Arginine hexanoyl conjugate

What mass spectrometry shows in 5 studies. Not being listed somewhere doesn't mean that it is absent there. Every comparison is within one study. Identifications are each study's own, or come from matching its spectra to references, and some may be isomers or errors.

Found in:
cultured cells (Bacillus subtilis) | 2 studies
cultured cells (Bacillus) | 1 study
cultured cells (Bacillus cereus) | 1 study
cultured cells (Pseudomonas sp. with Bacillus subtilis) | 1 study
cultured cells (unidentified bacterium (cheese culture strain JB182)) | 1 study